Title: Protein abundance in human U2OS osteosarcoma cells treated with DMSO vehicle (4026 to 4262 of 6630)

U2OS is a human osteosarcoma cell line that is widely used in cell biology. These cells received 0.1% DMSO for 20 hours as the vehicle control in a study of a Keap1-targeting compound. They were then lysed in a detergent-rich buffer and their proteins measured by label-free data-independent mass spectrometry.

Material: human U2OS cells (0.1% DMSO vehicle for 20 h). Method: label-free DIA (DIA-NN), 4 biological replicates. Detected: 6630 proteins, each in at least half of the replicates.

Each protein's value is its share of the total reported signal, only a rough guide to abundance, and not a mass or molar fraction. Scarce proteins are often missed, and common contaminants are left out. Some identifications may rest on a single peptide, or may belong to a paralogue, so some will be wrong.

- NCAPH2 Condensin-2 complex subunit H2 [28 ppm]
- MAOB Amine oxidase [flavin-containing] B [28 ppm]
- IGF1R Insulin-like growth factor 1 receptor [28 ppm]
- HLA-H Putative HLA class I histocompatibility antigen, alpha chain H [28 ppm]
- FNBP1 Formin-binding protein 1 [28 ppm]
- SLC39A14 Metal cation symporter ZIP14 [28 ppm]
- RAB23 Ras-related protein Rab-23 [28 ppm]
- UXT Protein UXT [28 ppm]
- KIF3A Kinesin-like protein KIF3A [28 ppm]
- ORC5 Origin recognition complex subunit 5 [28 ppm]
- CDKN2AIP CDKN2A-interacting protein [28 ppm]
- WDR36 WD repeat-containing protein 36 [28 ppm]
- TJAP1 Tight junction-associated protein 1 [28 ppm]
- PRKAR2B cAMP-dependent protein kinase type II-beta regulatory subunit [28 ppm]
- CDK11B Cyclin-dependent kinase 11B [28 ppm]
- JAGN1 Protein jagunal homolog 1 [28 ppm]
- CARS2 Probable cysteine--tRNA ligase, mitochondrial [28 ppm]
- DYM Dymeclin [28 ppm]
- SDHC Succinate dehydrogenase cytochrome b560 subunit, mitochondrial [28 ppm]
- FITM2 Acyl-coenzyme A diphosphatase FITM2 [28 ppm]
- TXNDC15 Thioredoxin domain-containing protein 15 [28 ppm]
- GLCE D-glucuronyl C5-epimerase [28 ppm]
- UQCC2 Ubiquinol-cytochrome c reductase complex assembly factor 2 [28 ppm]
- SZRD1 SUZ RNA-binding domain-containing [28 ppm]
- RAB4A Ras-related protein Rab-4A [28 ppm]
- UBE2Q1 Ubiquitin-conjugating enzyme E2 Q1 [28 ppm]
- PLS1 Plastin-1 [28 ppm]
- NBN Nibrin [28 ppm]
- NAXD ATP-dependent (S)-NAD(P)H-hydrate dehydratase [28 ppm]
- KIAA2013 Uncharacterized protein KIAA2013 [28 ppm]
- TBL3 Transducin beta-like protein 3 [27 ppm]
- CDC42BPA Serine/threonine-protein kinase MRCK alpha [27 ppm]
- SGTB Small glutamine-rich tetratricopeptide repeat-containing protein beta [27 ppm]
- MEF2D Myocyte-specific enhancer factor 2D [27 ppm]
- ANO10 Anoctamin-10 [27 ppm]
- ARHGEF18 Rho guanine nucleotide exchange factor 18 [27 ppm]
- LIPA Lysosomal acid lipase/cholesteryl ester hydrolase [27 ppm]
- NFXL1 NF-X1-type zinc finger protein NFXL1 [27 ppm]
- RIF1 Telomere-associated protein RIF1 [27 ppm]
- FRG1 Protein FRG1 [27 ppm]
- OXSM 3-oxoacyl-[acyl-carrier-protein] synthase, mitochondrial [27 ppm]
- AURKB Aurora kinase B [27 ppm]
- DPYSL5 Dihydropyrimidinase-related protein 5 [27 ppm]
- MICU1 Calcium uptake protein 1, mitochondrial [27 ppm]
- HEATR6 HEAT repeat-containing protein 6 [27 ppm]
- POLG DNA polymerase subunit gamma-1 [27 ppm]
- SH3PXD2A SH3 and PX domain-containing protein 2A [27 ppm]
- ELMOD2 ELMO domain-containing protein 2 [27 ppm]
- TRIM56 E3 ubiquitin-protein ligase TRIM56 [27 ppm]
- ERVK3-1 [27 ppm]
- COL6A2 Collagen alpha-2(VI) chain [27 ppm]
- TRNAU1AP tRNA selenocysteine 1-associated protein 1 [27 ppm]
- LRATD2 Protein LRATD2 [27 ppm]
- NRGN Neurogranin [27 ppm]
- MYD88 Myeloid differentiation primary response protein MyD88 [27 ppm]
- UBQLN1 Ubiquilin-1 [27 ppm]
- OCRL Inositol polyphosphate 5-phosphatase OCRL [27 ppm]
- COG8 Conserved oligomeric Golgi complex subunit 8 [27 ppm]
- NEDD1 Protein NEDD1 [27 ppm]
- RCL1 RNA 3'-terminal phosphate cyclase-like protein [27 ppm]
- HSPA2 Heat shock-related 70 kDa protein 2 [27 ppm]
- USP13 Ubiquitin carboxyl-terminal hydrolase 13 [27 ppm]
- BCL7C B-cell CLL/lymphoma 7 protein family member C [27 ppm]
- NSMCE3 Non-structural maintenance of chromosomes element 3 homolog [27 ppm]
- SMAD3 Mothers against decapentaplegic homolog 3 [27 ppm]
- FAM83H Protein FAM83H [27 ppm]
- SRSF4 Serine/arginine-rich splicing factor 4 [27 ppm]
- SLC20A1 Sodium-dependent phosphate transporter 1 [27 ppm]
- PDGFRB Platelet-derived growth factor receptor beta [27 ppm]
- RIN1 Ras and Rab interactor 1 [27 ppm]
- NIPBL Nipped-B-like protein [27 ppm]
- NHLRC3 NHL repeat-containing protein 3 [27 ppm]
- RABGAP1 Rab GTPase-activating protein 1 [27 ppm]
- ITSN2 Intersectin-2 [27 ppm]
- ATP2B4 Plasma membrane calcium-transporting ATPase 4 [27 ppm]
- BRD7 Bromodomain-containing protein 7 [27 ppm]
- SCAF1 Splicing factor, arginine/serine-rich 19 [27 ppm]
- MAX Protein max [27 ppm]
- MCAT Malonyl-CoA-acyl carrier protein transacylase, mitochondrial [27 ppm]
- TADA3 Transcriptional adapter 3 [27 ppm]
- TMEM115 Transmembrane protein 115 [27 ppm]
- ARMC8 Armadillo repeat-containing protein 8 [27 ppm]
- RBBP5 Retinoblastoma-binding protein 5 [27 ppm]
- CHUK Inhibitor of nuclear factor kappa-B kinase subunit alpha [27 ppm]
- ARRB1 Beta-arrestin-1 [27 ppm]
- TCF12 Transcription factor 12 [27 ppm]
- HIP1 Huntingtin-interacting protein 1 [27 ppm]
- TENM2 Teneurin-2 [27 ppm]
- STK4 Serine/threonine-protein kinase 4 [27 ppm]
- PCBP4 Poly(rC)-binding protein 4 [27 ppm]
- USP34 Ubiquitin carboxyl-terminal hydrolase 34 [27 ppm]
- GON7 EKC/KEOPS complex subunit GON7 [27 ppm]
- B3GLCT Beta-1,3-glucosyltransferase [26 ppm]
- SLC25A22 Mitochondrial glutamate carrier 1 [26 ppm]
- PTGR3 Prostaglandin reductase 3 [26 ppm]
- SLC37A4 Glucose-6-phosphate exchanger SLC37A4 [26 ppm]
- MED4 Mediator of RNA polymerase II transcription subunit 4 [26 ppm]
- SNX4 Sorting nexin-4 [26 ppm]
- CYP20A1 Cytochrome P450 20A1 [26 ppm]
- SV2A Synaptic vesicle glycoprotein 2A [26 ppm]
- IKBKG NF-kappa-B essential modulator [26 ppm]
- CDC37L1 Hsp90 co-chaperone Cdc37-like 1 [26 ppm]
- ANAPC5 Anaphase-promoting complex subunit 5 [26 ppm]
- SMARCA2 SWI/SNF-related matrix-associated actin-dependent regulator of chromatin subfamily A member 2 [26 ppm]
- SAP30 Histone deacetylase complex subunit SAP30 [26 ppm]
- CCDC88A Girdin [26 ppm]
- MRPL28 Large ribosomal subunit protein bL28m [26 ppm]
- EED Polycomb protein EED [26 ppm]
- POU2F1 POU domain, class 2, transcription factor 1 [26 ppm]
- RPS6KB1 Ribosomal protein S6 kinase beta-1 [26 ppm]
- SELENOS Selenoprotein S [26 ppm]
- TMUB1 Transmembrane and ubiquitin-like domain-containing protein 1 [26 ppm]
- GOLGA4 Golgin subfamily A member 4 [26 ppm]
- SMAD2 Mothers against decapentaplegic homolog 2 [26 ppm]
- LRRC57 Leucine-rich repeat-containing protein 57 [26 ppm]
- BLOC1S2 Biogenesis of lysosome-related organelles complex 1 subunit 2 [26 ppm]
- NAA25 N-alpha-acetyltransferase 25, NatB auxiliary subunit [26 ppm]
- COX16 Cytochrome c oxidase assembly protein COX16 homolog, mitochondrial [26 ppm]
- DOHH Deoxyhypusine hydroxylase [26 ppm]
- RAB31 Ras-related protein Rab-31 [26 ppm]
- SPAG7 Sperm-associated antigen 7 [26 ppm]
- CTU2 Cytoplasmic tRNA 2-thiolation protein 2 [26 ppm]
- SEPTIN6 Septin-6 [26 ppm]
- ARG2 Arginase-2, mitochondrial [26 ppm]
- STARD3NL STARD3 N-terminal-like protein [26 ppm]
- DCAF12L1 DDB1- and CUL4-associated factor 12-like protein 1 [26 ppm]
- RAB22A Ras-related protein Rab-22A [26 ppm]
- GNPDA2 Glucosamine-6-phosphate deaminase 2 [26 ppm]
- PDZD11 PDZ domain-containing protein 11 [26 ppm]
- KCTD5 BTB/POZ domain-containing protein KCTD5 [26 ppm]
- TTL Tubulin--tyrosine ligase [26 ppm]
- NF1 Neurofibromin [26 ppm]
- UCK2 Uridine-cytidine kinase 2 [26 ppm]
- AGFG2 Arf-GAP domain and FG repeat-containing protein 2 [26 ppm]
- RRAGC Ras-related GTP-binding protein C [26 ppm]
- OSBPL9 Oxysterol-binding protein-related protein 9 [26 ppm]
- AFG2A ATPase family gene 2 protein homolog A [26 ppm]
- RABEPK Rab9 effector protein with kelch motifs [26 ppm]
- ITGA7 Integrin alpha-7 [26 ppm]
- PRPF38B Pre-mRNA-splicing factor 38B [26 ppm]
- MAN2B1 Lysosomal alpha-mannosidase [26 ppm]
- ARL6IP4 ADP-ribosylation factor-like protein 6-interacting protein 4 [26 ppm]
- PSMG3 Proteasome assembly chaperone 3 [26 ppm]
- GDAP1 Ganglioside-induced differentiation-associated protein 1 [26 ppm]
- CREB1 Cyclic AMP-responsive element-binding protein 1 [26 ppm]
- GDE1 Glycerophosphodiester phosphodiesterase 1 [26 ppm]
- GTPBP1 GTP-binding protein 1 [26 ppm]
- SHPK Sedoheptulokinase [26 ppm]
- SPAG5 Sperm-associated antigen 5 [26 ppm]
- NDRG2 Protein NDRG2 [26 ppm]
- TSSC4 U5 small nuclear ribonucleoprotein TSSC4 [26 ppm]
- MTA1 Metastasis-associated protein MTA1 [26 ppm]
- ARL4C ADP-ribosylation factor-like protein 4C [26 ppm]
- IRF2BP1 Interferon regulatory factor 2-binding protein 1 [26 ppm]
- RNF126 E3 ubiquitin-protein ligase RNF126 [26 ppm]
- C11orf54 Ester hydrolase C11orf54 [26 ppm]
- PARVG Gamma-parvin [26 ppm]
- LEMD3 Inner nuclear membrane protein Man1 [26 ppm]
- PEMT Phosphatidylethanolamine N-methyltransferase [25 ppm]
- ATPAF1 ATP synthase mitochondrial F1 complex assembly factor 1 [25 ppm]
- PNPLA8 Calcium-independent phospholipase A2-gamma [25 ppm]
- DAB2 Disabled homolog 2 [25 ppm]
- ZC3H4 Zinc finger CCCH domain-containing protein 4 [25 ppm]
- TBC1D24 TBC1 domain family member 24 [25 ppm]
- ERCC1 DNA excision repair protein ERCC-1 [25 ppm]
- LCMT1 Leucine carboxyl methyltransferase 1 [25 ppm]
- POMK Protein O-mannose kinase [25 ppm]
- SLC39A1 Zinc transporter ZIP1 [25 ppm]
- MALT1 Mucosa-associated lymphoid tissue lymphoma translocation protein 1 [25 ppm]
- TRAPPC2L Trafficking protein particle complex subunit 2-like protein [25 ppm]
- SLC35B1 Solute carrier family 35 member B1 [25 ppm]
- EP300 Histone acetyltransferase p300 [25 ppm]
- PDCD2L Programmed cell death protein 2-like [25 ppm]
- DDA1 DET1- and DDB1-associated protein 1 [25 ppm]
- BORCS5 BLOC-1-related complex subunit 5 [25 ppm]
- SH2B1 SH2B adapter protein 1 [25 ppm]
- ERGIC2 Endoplasmic reticulum-Golgi intermediate compartment protein 2 [25 ppm]
- LRRFIP2 Leucine-rich repeat flightless-interacting protein 2 [25 ppm]
- OVCA2 Esterase OVCA2 [25 ppm]
- AKAP8L A-kinase anchor protein 8-like [25 ppm]
- ITSN1 Intersectin-1 [25 ppm]
- NTAQ1 Protein N-terminal glutamine amidohydrolase [25 ppm]
- GOLGA5 Golgin subfamily A member 5 [25 ppm]
- MAGEA1 Melanoma-associated antigen 1 [25 ppm]
- USF2 Upstream stimulatory factor 2 [25 ppm]
- METTL2B tRNA N(3)-cytidine methyltransferase METTL2B [25 ppm]
- CLDND1 Claudin domain-containing protein 1 [25 ppm]
- BCAR1 Breast cancer anti-estrogen resistance protein 1 [25 ppm]
- NOMO1 BOS complex subunit NOMO1 [25 ppm]
- TCIRG1 V-type proton ATPase 116 kDa subunit a 3 [25 ppm]
- SMARCA1 SWI/SNF-related matrix-associated actin-dependent regulator of chromatin subfamily A member 1 [25 ppm]
- NCBP2AS2 Protein NCBP2AS2 [25 ppm]
- ARFGEF2 Brefeldin A-inhibited guanine nucleotide-exchange protein 2 [25 ppm]
- ELP5 Elongator complex protein 5 [25 ppm]
- YTHDC1 YTH domain-containing protein 1 [25 ppm]
- SGF29 SAGA-associated factor 29 [25 ppm]
- TMEM201 Transmembrane protein 201 [25 ppm]
- SHCBP1 SHC SH2 domain-binding protein 1 [25 ppm]
- REL Proto-oncogene c-Rel [25 ppm]
- GAN Gigaxonin [25 ppm]
- CSPG4 Chondroitin sulfate proteoglycan 4 [25 ppm]
- DOK1 Docking protein 1 [25 ppm]
- METAP2 Methionine aminopeptidase 2 [25 ppm]
- ABL2 Tyrosine-protein kinase ABL2 [25 ppm]
- IFT56 Intraflagellar transport protein 56 [25 ppm]
- GEMIN6 Gem-associated protein 6 [25 ppm]
- LSR Lipolysis-stimulated lipoprotein receptor [25 ppm]
- LAMC2 Laminin subunit gamma-2 [25 ppm]
- TLK2 Serine/threonine-protein kinase tousled-like 2 [25 ppm]
- SP3 Transcription factor Sp3 [25 ppm]
- ANAPC2 Anaphase-promoting complex subunit 2 [25 ppm]
- FAM32A Protein FAM32A [25 ppm]
- ABHD16A Phosphatidylserine lipase ABHD16A [25 ppm]
- BCL9 B-cell CLL/lymphoma 9 protein [25 ppm]
- TMED3 Transmembrane emp24 domain-containing protein 3 [25 ppm]
- BDH1 D-beta-hydroxybutyrate dehydrogenase, mitochondrial [25 ppm]
- NIPSNAP3A Protein NipSnap homolog 3A [25 ppm]
- RAD1 Cell cycle checkpoint protein RAD1 [25 ppm]
- LIMD2 LIM domain-containing protein 2 [25 ppm]
- ARHGEF17 Rho guanine nucleotide exchange factor 17 [25 ppm]
- SELENOF Selenoprotein F [25 ppm]
- N6AMT1 [25 ppm]
- CYS1 Cystin-1 [25 ppm]
- TBC1D2B TBC1 domain family member 2B [25 ppm]
- PPP1R16A Protein phosphatase 1 regulatory subunit 16A [25 ppm]
- ARMCX1 Armadillo repeat-containing X-linked protein 1 [25 ppm]
- TRMT2A tRNA (uracil-5-)-methyltransferase homolog A [25 ppm]
- EPS8 Epidermal growth factor receptor kinase substrate 8 [25 ppm]
- ATG5 Autophagy protein 5 [25 ppm]
- ECT2 Protein ECT2 [25 ppm]
- EPHX2 Bifunctional epoxide hydrolase 2 [25 ppm]
- CLP1 Polyribonucleotide 5'-hydroxyl-kinase Clp1 [25 ppm]
- CYBC1 Cytochrome b-245 chaperone 1 [25 ppm]
- CCNT2 Cyclin-T2 [25 ppm]
- MTHFSD Methenyltetrahydrofolate synthase domain-containing protein [24 ppm]
- NUFIP2 FMR1-interacting protein NUFIP2 [24 ppm]
- RABIF Guanine nucleotide exchange factor MSS4 [24 ppm]